Cell-surface proteins captured from human monocyte-derived M0 macrophages (rows 1–223 of 894)

Monocytes (CD14+) were isolated from healthy donor blood and cultured for seven days with macrophage colony-stimulating factor (M-CSF) alone, giving unpolarized M0 macrophages. These served as the baseline for cytokine-polarized and dexamethasone-treated subtypes. Proteins on the surface of intact cells were labelled with biotin and captured on streptavidin beads before digestion and tandem mass tag quantification.

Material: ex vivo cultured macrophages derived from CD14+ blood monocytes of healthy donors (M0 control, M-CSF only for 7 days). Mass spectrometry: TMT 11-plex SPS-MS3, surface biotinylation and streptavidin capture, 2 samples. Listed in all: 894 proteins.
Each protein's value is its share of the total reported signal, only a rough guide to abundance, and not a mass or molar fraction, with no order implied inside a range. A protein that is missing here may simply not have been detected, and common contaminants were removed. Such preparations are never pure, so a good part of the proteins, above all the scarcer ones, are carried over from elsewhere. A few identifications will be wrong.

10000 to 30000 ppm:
Gene name,Accession,Protein,Known location
AHNAK,Q09666,Neuroblast differentiation-associated protein AHNAK,nucleus
ANXA2,P07355,Annexin A2,secreted and extracellular space
CYBB,P04839,NADPH oxidase 2,cell membrane
FLNA,P21333,Filamin-A,cytoplasm and cell cortex
HADHA,H0YFD6,Enoyl-CoA hydratase,
hCG_1991735,A0A024RC65,"HCG1991735, isoform CRA_a",
HEL113,V9HWE1,Vimentin,
ITGB2,A0A494C0X7,Integrin beta,
PLEC,Q15149,Plectin,cytoplasm and cytoskeleton
PTPRC,P08575,Receptor-type tyrosine-protein phosphatase C,cell membrane and membrane raft
SLC25A5,Q6NVC0,SLC25A5 protein,

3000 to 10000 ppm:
Gene or accession,Protein id,Protein name,Known location
A8K3K1,A8K3K1,"cDNA FLJ78096, highly similar to Homo sapiens actin, alpha, cardiac muscle (ACTC), mRNA",
A8K6Q8,A8K6Q8,Transferrin receptor protein 1,
ANXA5,P08758,Annexin A5,
ARF1,A0A024R3Q0,"ADP-ribosylation factor 1, isoform CRA_a",
ARG1,P05089,Arginase-1,cytoplasm and cytoplasmic granule
ARHG,Q6ICQ8,ARHG protein,
ATP1A1,P05023,Sodium/potassium-transporting ATPase subunit alpha-1,cell membrane and basolateral cell membrane
ATP5F1A,P25705,"ATP synthase F(1) complex subunit alpha, mitochondrial",mitochondrion and cell membrane
B4DW52,B4DW52,"cDNA FLJ55253, highly similar to Actin, cytoplasmic 1",
B4E3D4,B4E3D4,"cDNA FLJ56293, highly similar to Transmembrane glycoprotein NMB",
BCAP31,P51572,B-cell receptor-associated protein 31,endoplasmic reticulum
BLMH,Q13867,Bleomycin hydrolase,cytoplasm and cytoplasmic granule
C5AR1,P21730,C5a anaphylatoxin chemotactic receptor 1,cell membrane and cytoplasmic vesicle
CD44,P16070,CD44 antigen,cell membrane and cell projection
CFL1,E9PK25,"Cofilin, non-muscle isoform",
CTSB,P07858,Cathepsin B,lysosome and melanosome
GAPDH,P04406,Glyceraldehyde-3-phosphate dehydrogenase,cytoplasm and cytosol
HADHB,P55084,"Trifunctional enzyme subunit beta, mitochondrial",mitochondrion and endoplasmic reticulum
hCG_2001986,A0A024R5X2,"HCG2001986, isoform CRA_a",
HEL-S-130P,V9HWI3,Cathepsin D,
HEL-S-30,V9HWB8,Pyruvate kinase,
HEL-S-72p,V9HW22,Epididymis luminal protein 33,
HEL-S-89n,V9HWB4,78 kDa glucose-regulated protein,
HEL112,B2RDW1,40S ribosomal protein S27a,
HIST1H1E,A3R0T8,"Histone 1, H1e",
HIST1H2BM,I6L9F7,Histone H2B,
HLA-DRA,P01903,"HLA class II histocompatibility antigen, DR alpha chain",cell membrane and endoplasmic reticulum
HNRNPM,P52272,Heterogeneous nuclear ribonucleoprotein M,nucleus and nucleolus
HNRNPU,Q00839,Heterogeneous nuclear ribonucleoprotein U,nucleus and chromosome
ITGAM,P11215,Integrin alpha-M,cell membrane and membrane raft
ITGAX,H3BN02,Integrin alpha-X,
LCP1,P13796,Plastin-2,cytoplasm and cytoskeleton
MYH9,A0A024R1N1,"Myosin, heavy polypeptide 9, non-muscle, isoform CRA_a",
MYO1G,B0I1T2,Unconventional myosin-Ig,cell membrane and cell projection
MYO9B,M0R0P8,Unconventional myosin-IXb,
PFN1,P07737,Profilin-1,cytoplasm and cytoskeleton
PLXNB2,O15031,Plexin-B2,cell membrane
PLXNC1,O60486,Plexin-C1,membrane
PRDX1,Q06830,Peroxiredoxin-1,cytoplasm and melanosome
Q53HM9,Q53HM9,Elongation factor 1-alpha,
Q59E93,Q59E93,Aminopeptidase,
RPL23,P62829,Large ribosomal subunit protein uL14,cytoplasm
RPN1,P04843,Dolichyl-diphosphooligosaccharide--protein glycosyltransferase subunit 1,endoplasmic reticulum and melanosome
RPS11,P62280,Small ribosomal subunit protein uS17,cytoplasm and nucleus
RPS2,P15880,Small ribosomal subunit protein uS5,cytoplasm and nucleus
RPS3,P23396,Small ribosomal subunit protein uS3,cytoplasm and nucleus
RPS4X,B2R491,40S ribosomal protein S4,
S100A8,P05109,Protein S100-A8,secreted and cytoplasm
SAMHD1,Q9Y3Z3,Deoxynucleoside triphosphate triphosphohydrolase SAMHD1,nucleus and chromosome
SLC3A2,P08195,Amino acid transporter heavy chain SLC3A2,apical cell membrane and cell membrane
TLN1,Q9Y490,Talin-1,cell projection and ruffle membrane
TUBA1A,Q71U36,Tubulin alpha-1A chain,cytoplasm and cytoskeleton
TUBB4B,P68371,Tubulin beta-4B chain,cytoplasm and cytoskeleton
TXN,P10599,Thioredoxin,nucleus and cytoplasm

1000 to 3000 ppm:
Gene or accession,Accession,Protein
A0A1L1UHR1,A0A1L1UHR1,Voltage-dependent anion-selective channel protein 1
A0A384MEF1,A0A384MEF1,Actin-depolymerizing factor
A0A384MR27,A0A384MR27,Galectin
A0A384NL00,A0A384NL00,Glucose-6-phosphate 1-dehydrogenase
A0A384NL45,A0A384NL45,Very-long-chain enoyl-CoA reductase
A0A384P5G6,A0A384P5G6,75 kDa glucose-regulated protein
A8K0T9,A8K0T9,F-actin-capping protein subunit alpha
A8K2L4,A8K2L4,"cDNA FLJ76079, highly similar to Homo sapiens lymphocyte-specific protein 1 (LSP1), mRNA"
A8K7F6,A8K7F6,RNA helicase
A8K7H3,A8K7H3,40S ribosomal protein S15a
A8K9T3,A8K9T3,"cDNA FLJ76467, highly similar to Homo sapiens acyl-CoA synthetase long-chain family member 1 (ACSL1), mRNA"
ABHD12,Q8N2K0,Lysophosphatidylserine lipase ABHD12
ACE,P12821,Angiotensin-converting enzyme
ACTN4,A0A0S2Z3G9,Actinin alpha 4 isoform 1
ADAM10,O14672,Disintegrin and metalloproteinase domain-containing protein 10
ADGRE5,P48960,Adhesion G protein-coupled receptor E5
ALDOA,J3KPS3,Fructose-bisphosphate aldolase
ANO6,Q4KMQ2,Anoctamin-6
ANXA1,P04083,Annexin A1
ANXA6,A0A0S2Z2Z6,Annexin
AP2A2,O94973,AP-2 complex subunit alpha-2
ATAD3A,Q9NVI7,ATPase family AAA domain-containing protein 3A
ATP1B3,P54709,Sodium/potassium-transporting ATPase subunit beta-3
ATP2A2,A0A0S2Z3L2,Endoplasmic reticulum class 1/2 Ca(2+) ATPase
ATP6V1A,P38606,V-type proton ATPase catalytic subunit A
B2R6K4,B2R6K4,"cDNA, FLJ92996, highly similar to Homo sapiens guanine nucleotide binding protein (G protein), beta polypeptide 1 (GNB1), mRNA"
B2R8Z8,B2R8Z8,"cDNA, FLJ94136, highly similar to Homo sapiens synaptotagmin binding, cytoplasmic RNA interacting protein (SYNCRIP), mRNA"
B2R9S4,B2R9S4,"cDNA, FLJ94534, highly similar to Homo sapiens capping protein (actin filament), gelsolin-like(CAPG), mRNA"
B2RAL6,B2RAL6,"cDNA, FLJ94991, highly similar to Homo sapiens integrin, alpha L (antigen CD11A (p180), lymphocyte function-associated antigen 1"
B2RAQ8,B2RAQ8,Carnitine O-palmitoyltransferase
B2RDY9,B2RDY9,Adenylyl cyclase-associated protein
B2RE75,B2RE75,Receptor protein-tyrosine kinase
B3KNB4,B3KNB4,"cDNA FLJ14168 fis, clone NT2RP2001440, highly similar to 14-3-3 protein gamma"
B3KTJ9,B3KTJ9,"cDNA FLJ38393 fis, clone FEBRA2007212"
B3KWR9,B3KWR9,Toll-like receptor
B4DNE1,B4DNE1,"cDNA FLJ52708, highly similar to Basigin"
B4DRS6,B4DRS6,Sidoreflexin
B4E1J8,B4E1J8,"cDNA FLJ56285, highly similar to ADP-ribosylation factor-like protein 8B"
B4E1U9,B4E1U9,Cell division control protein 42 homolog
B7Z5W1,B7Z5W1,Junctional adhesion molecule 1
BASP1,P80723,Brain acid soluble protein 1
C7orf24,A0A090N7V5,Gamma-glutamylcyclotransferase
CANX,P27824,Calnexin
CAT,P04040,Catalase
CD101,Q93033,Immunoglobulin superfamily member 2
CD163,Q86VB7,Scavenger receptor cysteine-rich type 1 protein M130
CD47,Q08722,Leukocyte surface antigen CD47
CD84,Q9UIB8,SLAM family member 5
CD9,G8JLH6,Tetraspanin
CKAP4,A0A024RBH2,"Cytoskeleton-associated protein 4, isoform CRA_c"
CLTC,A0A087WVQ6,Clathrin heavy chain
CTSS,P25774,Cathepsin S
CYBA,P13498,Cytochrome b-245 light chain
CYP1B1,Q16678,Cytochrome P450 1B1
DDX3X,A0A0D9SF53,RNA helicase
EEF1G,P26641,Elongation factor 1-gamma
EEF2,P13639,Elongation factor 2
EL52,K9JA46,Epididymis luminal secretory protein 52
ENO1,P06733,Alpha-enolase
EPB41L3,A0A0A0MRA8,Band 4.1-like protein 3
EVI2B,P34910,Protein EVI2B
FCER1G,P30273,High affinity immunoglobulin epsilon receptor subunit gamma
FERMT3,Q86UX7,Fermitin family homolog 3
FLNB,A0A024R321,"Filamin B, beta (Actin binding protein 278), isoform CRA_a"
GNAI2,P04899,Guanine nucleotide-binding protein G(i) subunit alpha-2
H1-5,P16401,Histone H1.5
H3BNC9,H3BNC9,40S ribosomal protein S17
H3C1,P68431,Histone H3.1
HEL-S-125m,V9HWP2,Epididymis luminal protein 35
HEL-S-269,V9HVY3,Protein disulfide-isomerase
HEL-S-271,V9HW31,ATP synthase subunit beta
HEL-S-310,V9HW01,Epididymis secretory protein Li 310
HEL-S-43,V9HWH9,Protein S100
HEL-S-99n,V9HW88,Calreticulin
HIST1H4J,B2R4R0,Histone H4
HLA-A,P04439,"HLA class I histocompatibility antigen, A alpha chain"
HLA-B,P01889,"HLA class I histocompatibility antigen, B alpha chain"
HLA-DRB1,P01911,"HLA class II histocompatibility antigen, DRB1 beta chain"
HNRNPA2B1,P22626,Heterogeneous nuclear ribonucleoproteins A2/B1
HNRNPUL2,Q1KMD3,Heterogeneous nuclear ribonucleoprotein U-like protein 2
HNRPK,Q5EC54,Heterogeneous nuclear ribonucleoprotein K
HSPA1B,A0A0G2JIW1,Heat shock 70 kDa protein 1B
HSPD1,A0A024R3X4,60 kDa chaperonin
ICAM3,P32942,Intercellular adhesion molecule 3
ITGA5,A0A024RB01,"Integrin, alpha 5 (Fibronectin receptor, alpha polypeptide), isoform CRA_b"
ITGAV,A5YM53,ITGAV protein
ITGB1,P05556,Integrin beta-1
LASP1,A0A024R1S8,LIM and SH3 domain protein 1
LDHA,P00338,L-lactate dehydrogenase A chain
LILRB1,F6TER3,Leukocyte immunoglobulin-like receptor subfamily B member 1
LMNA,A0A6Q8PFJ0,Prelamin-A/C
LMNB1,P20700,Lamin-B1
MACROH2A1,O75367,Core histone macro-H2A.1
MAP7D1,Q3KQU3,MAP7 domain-containing protein 1
MARCKS,P29966,Myristoylated alanine-rich C-kinase substrate
MSN,P26038,Moesin
MYL6,B7Z6Z4,Myosin light polypeptide 6
MYOF,Q9NZM1,Myoferlin
NCF1B,A6NI72,Putative neutrophil cytosol factor 1B
NPM1,P06748,Nucleophosmin
P4HB,A0A024R8S5,Protein disulfide-isomerase
PC,P11498,"Pyruvate carboxylase, mitochondrial"
PCBP1,Q15365,Poly(rC)-binding protein 1
PCCA,P05165,"Propionyl-CoA carboxylase alpha chain, mitochondrial"
PECAM1,P16284,Platelet endothelial cell adhesion molecule
PGD,P52209,"6-phosphogluconate dehydrogenase, decarboxylating"
PLXND1,Q9Y4D7,Plexin-D1
PPIB,P23284,Peptidyl-prolyl cis-trans isomerase B
PRDX2,P32119,Peroxiredoxin-2
PTPN6,Q53XS4,Tyrosine-protein phosphatase non-receptor type
PTPNS1,D3DVW9,"Protein tyrosine phosphatase, non-receptor type substrate 1, isoform CRA_a"
Q0PNF2,Q0PNF2,Stabilin-1
Q53HE2,Q53HE2,Triosephosphate isomerase
Q59F66,Q59F66,RNA helicase
Q59FR8,Q59FR8,Galectin
Q5EBM2,Q5EBM2,Ig-like domain-containing protein
RAB10,P61026,Ras-related protein Rab-10
RAB1A,Q5U0I6,H.sapiens ras-related Hrab1A protein
RAB5C,A0A024R1U4,"RAB5C, member RAS oncogene family, isoform CRA_a"
RAB7A,A0A6Q8PH84,Ras-related protein Rab-7a
RAC1,A4D2P0,"Ras-related C3 botulinum toxin substrate 1 (Rho family, small GTP binding protein Rac1)"
RAN,J3KQE5,GTP-binding nuclear protein Ran
RAP1A,P62834,Ras-related protein Rap-1A
RHOA,A0A024R324,Epididymis secretory sperm binding protein
RPL10,P27635,Large ribosomal subunit protein uL16
RPL11,P62913,Large ribosomal subunit protein uL5
RPL17-C18orf32,A0A0A6YYL6,60S ribosomal protein L17
RPL27A,P46776,Large ribosomal subunit protein uL15
RPL35,P42766,Large ribosomal subunit protein uL29
RPL38,P63173,Large ribosomal subunit protein eL38
RPL9,P32969,Large ribosomal subunit protein uL6
RPS13,P62277,Small ribosomal subunit protein uS15
RPS16,P62249,Small ribosomal subunit protein uS9
RPS18,P62269,Small ribosomal subunit protein uS13
RPS23,A8K517,40S ribosomal protein S23
RPS25,P62851,Small ribosomal subunit protein eS25
RPS3A,A8K4W0,40S ribosomal protein S3a
RPS5,M0R0R2,40S ribosomal protein S5
RPS6,A2A3R6,40S ribosomal protein S6
RPS7,P62081,Small ribosomal subunit protein eS7
RPS8,Q5JR94,40S ribosomal protein S8
RPS9,A0A024R4M0,40S ribosomal protein S9
RRBP1,A7BI36,p180/ribosome receptor
RTN4,Q9NQC3,Reticulon-4
S100A4,P26447,Protein S100-A4
S100A9,P06702,Protein S100-A9
SERPINB2,P05120,Plasminogen activator inhibitor 2
SLC16A3,O15427,Monocarboxylate transporter 4
SLC25A3,Q00325,Solute carrier family 25 member 3
SLCO2B1,O94956,Solute carrier organic anion transporter family member 2B1
SPN,P16150,Leukosialin
STAT1,A0A669KB53,Signal transducer and activator of transcription
TPM3,A0A0S2Z4G4,Tropomyosin 3 isoform 1
TRPV2,Q9Y5S1,Transient receptor potential cation channel subfamily V member 2
TUBB,P07437,Tubulin beta chain
VAT1,A0A024R1Z6,"Vesicle amine transport protein 1 homolog (T californica), isoform CRA_a"
VDAC2,A0A024QZN9,Outer mitochondrial membrane protein porin 2
YWHAZ,E7EX29,14-3-3 protein zeta/delta

Leukocyte and myeloid surface proteins rank high, including CD45 (PTPRC), the beta-2 integrin ITGB2 with its partners ITGAM (CD11b) and ITGAX (CD11c), the phagocyte NADPH oxidase subunit CYBB, CD44 and HLA-DR. Abundant intracellular proteins such as vimentin, mitochondrial trifunctional enzyme subunits, glycolytic enzymes and ribosomal proteins also appear. They are commonly carried through streptavidin capture, so this list is an enriched surface fraction rather than a pure plasma-membrane proteome.